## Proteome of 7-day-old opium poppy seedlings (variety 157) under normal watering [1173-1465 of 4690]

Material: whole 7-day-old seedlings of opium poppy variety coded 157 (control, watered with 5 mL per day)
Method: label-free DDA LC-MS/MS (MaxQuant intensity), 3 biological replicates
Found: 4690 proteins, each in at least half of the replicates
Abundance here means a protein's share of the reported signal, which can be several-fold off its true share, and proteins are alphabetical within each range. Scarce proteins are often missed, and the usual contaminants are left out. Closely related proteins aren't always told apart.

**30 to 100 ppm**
C5167_000186, MlaD domain-containing protein [A0A4Y7KUC9]
C5167_000215, ADF-H domain-containing protein [A0A4Y7KTA1]
C5167_000238, 40S ribosomal protein S27 [A0A4Y7KUH5]
C5167_000276, GST N-terminal domain-containing protein [A0A4Y7KW46]
C5167_000498, Protein transport protein Sec61 subunit beta [A0A4Y7KW81]
C5167_000570, Tetraspanin [A0A4Y7KT26]
C5167_000765, Complex III subunit 9 [A0A4Y7KXK0]
C5167_000775, Acetohydroxy-acid synthase small subunit [A0A4Y7KTF3]
C5167_000876, Uncharacterized protein [A0A4Y7KXR4]
C5167_000895, AP-2 complex subunit alpha [A0A4Y7KWJ7]
C5167_001136, ArsA_ATPase domain-containing protein [A0A4Y7KY05]
C5167_001152, Adenosine kinase [A0A4Y7KX81]
C5167_001384, Rieske domain-containing protein [A0A4Y7KZ34]
C5167_001535, Uncharacterized protein [A0A4Y7KRY5]
C5167_001660, Methyltransferase [A0A4Y7KZI8]
C5167_001817, Acyl carrier protein [A0A4Y7KZN1]
C5167_002082, Valyl-tRNA synthetase [A0A4Y7KYJ6]
C5167_002129, Protein kinase domain-containing protein [A0A4Y7KZZ7]
C5167_002213, tRNA-binding domain-containing protein [A0A4Y7KYK1]
C5167_002279, Lipase_3 domain-containing protein [A0A4Y7KYT8]
C5167_002291, E1 ubiquitin-activating enzyme [A0A4Y7L0Y8]
C5167_002358, Lipoyl-binding domain-containing protein [A0A4Y7KXV3]
C5167_002408, Protein TIC110, chloroplastic [A0A4Y7L176]
C5167_002579, Uncharacterized protein [A0A4Y7KZS0]
C5167_002738, Ycf54-like protein [A0A4Y7KXG9]
C5167_002806, CN hydrolase domain-containing protein [A0A4Y7L1P8]
C5167_003157, Beta-glucosidase [A0A4Y7L3M3]
C5167_003375, Uncharacterized protein [A0A4Y7L2I9]
C5167_003455, PAP_fibrillin domain-containing protein [A0A4Y7L4D4]
C5167_004783, Malic enzyme [A0A4Y7JCW0]
C5167_005008, Lipase_GDSL domain-containing protein [A0A4Y7JD85]
C5167_005022, 4-hydroxy-tetrahydrodipicolinate synthase [A0A4Y7JCU2]
C5167_005030, SEC7 domain-containing protein [A0A4Y7JDA6]
C5167_005114, Gal_mutarotas_2 domain-containing protein [A0A4Y7JCN6]
C5167_005140, Uncharacterized protein [A0A4Y7JAJ3]
C5167_005154, Formylglycinamide ribonucleotide amidotransferase [A0A4Y7JDY8]
C5167_005313, Ribosomal_L16 domain-containing protein [A0A4Y7JA65]
C5167_005501, Thaumatin-like protein [A0A4Y7JEN1]
C5167_005711, Peptidase S49 domain-containing protein [A0A4Y7JBC2]
C5167_005884, PCI domain-containing protein [A0A4Y7JFK2]
C5167_005930, Methyltransferase [A0A4Y7JBW6]
C5167_006044, GSDH domain-containing protein [A0A4Y7JCB8]
C5167_006368, Aldo_ket_red domain-containing protein [A0A4Y7JEV4]
C5167_006613, Sulfite oxidase [A0A4Y7JI30]
C5167_006621, Mitochondrial import receptor subunit TOM20 [A0A4Y7JHA8]
C5167_006664, NTF2 domain-containing protein [A0A4Y7JEW5]
C5167_006811, U2A'/phosphoprotein 32 family A C-terminal domain-containing protein [A0A4Y7JEE4]
C5167_007203, Carboxypeptidase [A0A4Y7JGM6]
C5167_008147, Uncharacterized protein [A0A4Y7JV53]
C5167_008161, Haloacid dehalogenase-like hydrolase domain-containing protein [A0A4Y7JTR3]
C5167_008214, Usp domain-containing protein [A0A4Y7JTW0]
C5167_008221, Annexin [A0A4Y7JWW1]
C5167_008227, DUF1118 domain-containing protein [A0A4Y7JXU6]
C5167_008243, Asparagine synthetase [glutamine-hydrolyzing] [A0A4Y7JV18]
C5167_008329, Peptidylprolyl isomerase [A0A4Y7JY36]
C5167_008342, Membrane-anchored ubiquitin-fold protein [A0A4Y7JY45]
C5167_008405, Amino_oxidase domain-containing protein [A0A4Y7JYD0]
C5167_009131, Complex1_30kDa domain-containing protein [A0A4Y7K079]
C5167_009424, UBX domain-containing protein [A0A4Y7K193]
C5167_009458, PB1 domain-containing protein [A0A4Y7K1F4]
C5167_009488, Lipid-binding serum glycoprotein C-terminal domain-containing protein [A0A4Y7JXI3]
C5167_009612, Uncharacterized protein [A0A4Y7K0R8]
C5167_009788, PsbP domain-containing protein [A0A4Y7JZJ1]
C5167_010056, Aminotran_1_2 domain-containing protein [G8HAA9]
C5167_010097, 4Fe-4S ferredoxin-type domain-containing protein [A0A4Y7K0N4]
C5167_010137, Glucose-1-phosphate adenylyltransferase [A0A4Y7K0I2]
C5167_010167, J domain-containing protein [A0A4Y7K2A8]
C5167_010397, VWFA domain-containing protein [A0A4Y7K441]
C5167_010407, DHQ_synthase domain-containing protein [A0A4Y7K1B9]
C5167_010726, Outer envelope pore protein 24, chloroplastic [A0A4Y7K542]
C5167_010794, Allene oxide synthase [A0A4Y7K2R1]
C5167_010936, Peptidase_S9 domain-containing protein [A0A4Y7K5K6]
C5167_010951, RRM domain-containing protein [A0A4Y7K4I4]
C5167_011011, Caffeoyl-CoA O-methyltransferase [A0A4Y7K3C0]
C5167_011097, DUF1995 domain-containing protein [A0A4Y7K242]
C5167_011383, Sulfurtransferase [A0A4Y7K6Y7]
C5167_011392, Cupin type-1 domain-containing protein [A0A4Y7K462]
C5167_011509, tRNA-binding domain-containing protein [A0A4Y7K3A1]
C5167_012312, Peroxidase [A0A4Y7J0B4]
C5167_012429, Miraculin-like [A0A4Y7J1D3]
C5167_012540, Uncharacterized protein [A0A4Y7J0V1]
C5167_012640, DXP_reductoisom domain-containing protein [A0A4Y7J205]
C5167_012701, MPN domain-containing protein [A0A4Y7J1A7]
C5167_012716, Uncharacterized protein [A0A4Y7J278]
C5167_012846, Tetraspanin [A0A4Y7J2M5]
C5167_013087, Aminotran_1_2 domain-containing protein [A0A4Y7J2D5]
C5167_013265, PEROXIDASE_4 domain-containing protein [A0A4Y7J2W2]
C5167_013294, NAD(P)H dehydrogenase subunit M [A0A4Y7J3Y8]
C5167_013313, Uncharacterized protein [A0A4Y7J1Z2]
C5167_013354, AMP-binding domain-containing protein [A0A4Y7J027]
C5167_013424, Adenylate kinase [A0A4Y7J0B8]
C5167_013448, Protein kinase domain-containing protein [A0A4Y7J0D6]
C5167_013557, Uncharacterized protein [A0A4Y7J3S1]
C5167_013783, Cyclase family protein [A0A4Y7J1C9]
C5167_013845, Vacuolar proton pump subunit B [A0A4Y7IK81]
C5167_013949, ATP-dependent Clp protease proteolytic subunit [A0A4Y7J4W6]
C5167_013987, Phospholipase A-2-activating protein [A0A4Y7J5X8]
C5167_014462, Isoleucyl-tRNA synthetase [A0A4Y7J749]
C5167_014508, argininosuccinate lyase [A0A4Y7J6G4]
C5167_014576, Uncharacterized protein [A0A4Y7J3L2]
C5167_014921, Polyketide_cyc domain-containing protein [A0A4Y7J7P3]
C5167_015003, Pectin acetylesterase [A0A4Y7J8V7]
C5167_015148, CBM20 domain-containing protein [A0A4Y7J994]
C5167_015162, Thioredoxin domain-containing protein [A0A4Y7J940]
C5167_015179, Rhodanese domain-containing protein [A0A4Y7J969]
C5167_015208, Cytochrome b5 heme-binding domain-containing protein [A0A4Y7J9G6]
C5167_015343, Polygalacturonase [A0A4Y7J8W9]
C5167_015577, O-fucosyltransferase family protein [A0A4Y7J8A5]
C5167_015670, Glutathione transferase [A0A4Y7JA47]
C5167_015854, Uncharacterized protein [A0A4Y7JBI8]
C5167_016959, Importin N-terminal domain-containing protein [A0A4Y7ILC1]
C5167_017053, DUF89 domain-containing protein [A0A4Y7IME2]
C5167_017241, Rubredoxin-like domain-containing protein [A0A4Y7IIU1]
C5167_017372, Sulfate adenylyltransferase [A0A4Y7ILG6]
C5167_017404, Pyruvate kinase [A0A4Y7INF0]
C5167_017558, 30S ribosomal protein S15 [A0A4Y7IJR4]
C5167_017600, Aldo_ket_red domain-containing protein [A0A4Y7IM32]
C5167_017639, Peroxidase [A0A4Y7IN30]
C5167_017656, GFO_IDH_MocA domain-containing protein [A0A4Y7IK07]
C5167_017657, Chalcone_isomerase domain-containing protein [A0A4Y7IK05]
C5167_017662, AAI domain-containing protein [A0A4Y7IMA5]
C5167_018197, Phosphoenolpyruvate carboxykinase (ATP) [A0A4Y7IPW5]
C5167_018367, K Homology domain-containing protein [A0A4Y7IMM1]
C5167_018566, Phosphotransferase [A0A4Y7IQR5]
C5167_018733, CAAD domain-containing protein [A0A4Y7IRG0]
C5167_018788, Peptidylprolyl isomerase [A0A4Y7IRD8]
C5167_018811, Aldedh domain-containing protein [A0A4Y7ISF9]
C5167_018844, 40S ribosomal protein S7 [A0A4Y7IRQ2]
C5167_018975, HATPase_c domain-containing protein [A0A4Y7IR04]
C5167_019022, Fumarylacetoacetase [A0A4Y7IR34]
C5167_019112, Uncharacterized protein [A0A4Y7ISB9]
C5167_019407, Acyl-CoA dehydrogenase family member 11 [A0A4Y7IT53]
C5167_019535, PIFI-like Ig-like domain-containing protein [A0A4Y7IQD8]
C5167_020208, WD_REPEATS_REGION domain-containing protein [A0A4Y7IWJ9]
C5167_020326, Nop domain-containing protein [A0A4Y7IWL8]
C5167_020400, 14_3_3 domain-containing protein [A0A4Y7IX42]
C5167_020427, D-fructose-1,6-bisphosphate 1-phosphohydrolase [A0A4Y7IW84]
C5167_020473, Peptidyl-prolyl cis-trans isomerase [A0A4Y7ITN9]
C5167_020517, Uncharacterized protein [A0A4Y7IX79]
C5167_020633, Uncharacterized protein [A0A4Y7IWP2]
C5167_020668, Imidazole glycerol phosphate synthase hisHF [A0A4Y7IWZ9]
C5167_020791, AMP-binding domain-containing protein [A0A4Y7IXY8]
C5167_021696, DUF538 domain-containing protein [A0A4Y7JJG9]
C5167_021973, J domain-containing protein [A0A4Y7JKD0]
C5167_022050, Shikimate kinase [A0A4Y7JHQ4]
C5167_022438, Acetolactate synthase [A0A4Y7JLX8]
C5167_022920, Phosphatase PP2A regulatory subunit A/Splicing factor 3B subunit 1-like HEAT repeat domain-containing protein [A0A4Y7JMB5]
C5167_022991, Uncharacterized protein [A0A4Y7JMH7]
C5167_023015, GST N-terminal domain-containing protein [A0A4Y7JJG3]
C5167_023057, Bet_v_1 domain-containing protein [A0A4Y7JKL6]
C5167_023095, WD_REPEATS_REGION domain-containing protein [A0A4Y7JMV1]
C5167_023127, BRO1 domain-containing protein [A0A4Y7JN22]
C5167_023688, Adenylate kinase [A0A4Y7JQH3]
C5167_023807, Cystatin domain-containing protein [A0A4Y7JQP1]
C5167_023855, Protein transport protein SEC23 [A0A4Y7JQJ8]
C5167_023924, Uncharacterized protein [A0A4Y7JQT5]
C5167_023975, Ribosomal_S7 domain-containing protein [A0A4Y7JR33]
C5167_024106, Uncharacterized protein [A0A4Y7JRE2]
C5167_024117, Acetylornithine transaminase [A0A4Y7JRP8]
C5167_024313, PAP_fibrillin domain-containing protein [A0A4Y7JRY0]
C5167_024398, Methyltransf_11 domain-containing protein [A0A4Y7JS96]
C5167_024450, Methyltransferase type 11 domain-containing protein [A0A4Y7JQ53]
C5167_024571, RuvB-like helicase [A0A4Y7JQG7]
C5167_024836, Germin-like protein [A0A4Y7JTF3]
C5167_025051, S1 motif domain-containing protein [A0A4Y7JRY3]
C5167_025075, Uncharacterized protein [A0A4Y7JTD7]
C5167_025088, Uncharacterized protein [A0A4Y7JTE7]
C5167_025097, Importin N-terminal domain-containing protein [A0A4Y7JTI2]
C5167_025163, Isopentenyl-diphosphate Delta-isomerase [A0A4Y7JRN9]
C5167_025168, Carboxypeptidase [A0A4Y7JUD0]
C5167_025242, Isocitrate lyase [A0A4Y7JUV5]
C5167_025366, HIT domain-containing protein [A0A4Y7JV07]
C5167_025454, S1 motif domain-containing protein [A0A4Y7JUG2]
C5167_025577, MSP domain-containing protein [A0A4Y7JUV6]
C5167_025602, Dynamin GTPase [A0A4Y7JT08]
C5167_025893, Bet_v_1 domain-containing protein [A0A4Y7JWP2]
C5167_031321, Phenylalanyl-tRNA synthetase [A0A4Y7K3X0]
C5167_031410, Phenylalanine ammonia-lyase [A0A4Y7K470]
C5167_031451, Annexin [A0A4Y7K872]
C5167_031818, AMP-binding domain-containing protein [A0A4Y7K9C6]
C5167_031882, Peroxidase [A0A4Y7K5S1]
C5167_032111, Tr-type G domain-containing protein [A0A4Y7K6J7]
C5167_032378, Superoxide dismutase [A0A4Y7K7F8]
C5167_032379, ATP-synt_DE_N domain-containing protein [A0A4Y7KBD8]
C5167_032465, Epimerase domain-containing protein [A0A4Y7K910]
C5167_032484, Histidine--tRNA ligase [A0A4Y7K5M2]
C5167_032503, PKS_ER domain-containing protein [A0A4Y7K6U8]
C5167_032508, Thioredoxin-like_fold domain-containing protein [A0A4Y7KAQ6]
C5167_032591, Inosine-5-monophosphate dehydrogenase [A0A4Y7K9U4]
C5167_032613, Pectin acetylesterase [A0A4Y7KBE5]
C5167_032916, Transmembrane 9 superfamily member [A0A4Y7KCU9]
C5167_032968, Aldedh domain-containing protein [A0A4Y7KCY0]
C5167_032969, AP-1 complex subunit gamma [A0A4Y7K907]
C5167_032998, Uncharacterized protein [A0A4Y7K954]
C5167_033354, PALP domain-containing protein [A0A4Y7KA01]
C5167_033369, Rubis-subs-bind domain-containing protein [A0A4Y7KB72]
C5167_033414, RNA helicase [A0A4Y7KA80]
C5167_034323, Glucose-6-phosphate 1-epimerase [A0A4Y7KCL9]
C5167_034410, HP domain-containing protein [A0A4Y7KE74]
C5167_034537, Protein kinase domain-containing protein [A0A4Y7KG77]
C5167_034833, Uncharacterized protein [A0A4Y7KFP2]
C5167_034935, 60S ribosomal protein L7a [A0A4Y7KEH1]
C5167_036327, Fe2OG dioxygenase domain-containing protein [A0A4Y7I6B5]
C5167_036597, CPSF_A domain-containing protein [A0A4Y7I4H6]
C5167_036618, Tr-type G domain-containing protein [A0A4Y7I469]
C5167_036666, Uncharacterized protein [A0A4Y7I4N8]
C5167_036760, Aldose 1-epimerase [A0A4Y7I6X6]
C5167_036878, ATP synthase delta chain, chloroplastic [A0A4Y7I4X1]
C5167_036982, DUF1995 domain-containing protein [A0A4Y7I7K2]
C5167_037091, Thioredoxin domain-containing protein [A0A4Y7I7Z2]
C5167_037381, Uncharacterized protein [A0A4Y7IAA4]
C5167_037521, RRM domain-containing protein [A0A4Y7I6L9]
C5167_037798, Signal sequence receptor subunit alpha [A0A4Y7IAK9]
C5167_038119, WPP domain-containing protein [A0A4Y7ICC9]
C5167_038315, Protein kinase domain-containing protein [A0A4Y7IC44]
C5167_038547, GRAM domain-containing protein [A0A4Y7IDL3]
C5167_038594, Protein TIC 22, chloroplastic [A0A4Y7I9N1]
C5167_039002, DEK_C domain-containing protein [A0A4Y7IAV6]
C5167_039073, Threonyl-tRNA synthetase [A0A4Y7IBB4]
C5167_039454, Thioredoxin domain-containing protein [A0A4Y7IC55]
C5167_039538, Acyl-coenzyme A oxidase [A0A4Y7ICE7]
C5167_039614, Uncharacterized protein [A0A4Y7IGV4]
C5167_039677, Methyltransferase type 11 domain-containing protein [A0A4Y7IG47]
C5167_039795, Ycf3-interacting protein 1, chloroplastic [A0A4Y7IHA0]
C5167_039824, glutathione transferase [A0A4Y7ID83]
C5167_040289, PCI domain-containing protein [A0A4Y7II07]
C5167_040506, 2Fe-2S ferredoxin-type domain-containing protein [A0A4Y7IIN2]
C5167_040798, Uncharacterized protein [A0A4Y7IG12]
C5167_040992, Peptidylprolyl isomerase [A0A4Y7IK09]
C5167_041103, RRM domain-containing protein [A0A4Y7IL19]
C5167_041166, ABC transporter E family member 2 [A0A4Y7IL53]
C5167_041191, 60S ribosomal protein L27 [A0A4Y7IKF8]
C5167_042179, Expansin [A0A4Y7L242]
C5167_042483, PHB domain-containing protein [A0A4Y7L651]
C5167_043006, ANK_REP_REGION domain-containing protein [A0A4Y7L7S7]
C5167_043106, F-box domain-containing protein [A0A4Y7L851]
C5167_043160, Lipase_GDSL domain-containing protein [A0A4Y7L4X4]
C5167_043235, Vesicle-fusing ATPase [A0A4Y7L539]
C5167_043479, DUF1517 domain-containing protein [A0A4Y7L5R0]
C5167_043557, Cystathionine gamma-synthase [A0A4Y7L9K0]
C5167_043935, SAM_MPBQ_MSBQ_MT domain-containing protein [A0A4Y7L768]
C5167_044023, Pre-mRNA-processing factor 19 [A0A4Y7L8Z3]
C5167_044256, Phosphotransferase [A0A4Y7LAK4]
C5167_044325, Malic enzyme [A0A4Y7L8A3]
C5167_044593, Uncharacterized protein [A0A4Y7LBG4]
C5167_045133, Glutaredoxin-dependent peroxiredoxin [A0A4Y7LCD2]
C5167_045476, ML domain-containing protein [A0A4Y7LEH1]
C5167_045539, AAI domain-containing protein [A0A4Y7LB93]
C5167_045791, NAD(P)-bd_dom domain-containing protein [A0A4Y7LC05]
C5167_045834, DUF642 domain-containing protein [A0A4Y7LET8]
C5167_045991, Amylomaltase [A0A4Y7LCG6]
C5167_046003, Cysteine proteinase inhibitor [A0A4Y7LE19]
C5167_046039, DUF1082 domain-containing protein [A0A4Y7LGB2]
C5167_046185, Glutamate dehydrogenase [A0A4Y7LGQ5]
C5167_046269, Methionyl-tRNA synthetase [A0A4Y7L2U9]
C5167_046327, Glutaredoxin domain-containing protein [A0A4Y7LG73]
C5167_046429, RuvB-like helicase [A0A4Y7LGI0]
C5167_046701, C2 domain-containing protein [A0A4Y7LEJ5]
C5167_046820, Dynamin-type G domain-containing protein [A0A4Y7LIU6]
C5167_046853, GST N-terminal domain-containing protein [A0A4Y7LEZ1]
C5167_047071, Uncharacterized protein [A0A4Y7LGD1]
C5167_047253, Acyl-CoA oxidase [A0A4Y7LGU8]
C5167_047359, Phenylalanyl-tRNA synthetase beta subunit [A0A4Y7LIP2]
C5167_047446, HpcH_HpaI domain-containing protein [A0A4Y7LGP0]
C5167_047747, Uncharacterized protein [A0A4Y7LJT8]
C5167_047774, Pathogen-related protein [A0A4Y7LLB9]
C5167_047917, 2-C-methyl-D-erythritol 2,4-cyclodiphosphate synthase [A0A4Y7KGF1]
C5167_048015, Glucose-6-phosphate 1-dehydrogenase [A0A4Y7KGR0]
C5167_048525, Alpha-L-fucosidase [A0A4Y7KLS4]
C5167_048613, Riboflavin synthase [A0A4Y7KIG3]
C5167_048657, Pyr_redox_2 domain-containing protein [A0A4Y7KJY8]
C5167_048696, Dihydroorotase [A0A4Y7KLJ6]
C5167_048842, Uncharacterized protein [A0A4Y7KJ40]
C5167_048870, Amino_oxidase domain-containing protein [A0A4Y7KMJ4]
C5167_048881, Ribosomal protein L3 [A0A4Y7KM31]
C5167_048923, CRAL-TRIO domain-containing protein [A0A4Y7KJB8]
C5167_049463, PDZ domain-containing protein [A0A4Y7KKW4]
C5167_049587, Amidophosphoribosyltransferase [A0A4Y7KL78]
C5167_049694, Threonyl-tRNA synthetase [A0A4Y7KLI5]
C5167_049751, Histidine--tRNA ligase [A0A4Y7KQV3]
C5167_049753, Acetohydroxy-acid reductoisomerase [A0A4Y7KN48]
C5167_049775, Histone H2A [A0A4Y7KQX3]
C5167_049906, Acyl-coenzyme A oxidase [A0A4Y7KQ07]
C5167_049932, Uncharacterized protein [A0A4Y7KNL5]
C5167_050136, Nop domain-containing protein [A0A4Y7KRZ2]
C5167_050319, Glutaminyl-tRNA synthetase [A0A4Y7KR30]
C5167_050557, Enoyl-CoA hydratase [A0A4Y7KSY8]
C5167_050893, BURP domain-containing protein [A0A4Y7KTG8]
C5167_051002, Complex1_49kDa domain-containing protein [A0A4Y7KRR5]
C5167_051036, La protein 1 [A0A4Y7KRS7]
COR1.4, NADPH-dependent codeinone reductase 1-4 [Q9SQ67]
GATA, Glutamyl-tRNA(Gln) amidotransferase subunit A, chloroplastic/mitochondrial [A0A4Y7JDM9]
rpoA, DNA-directed RNA polymerase subunit alpha [A0A125R3E7]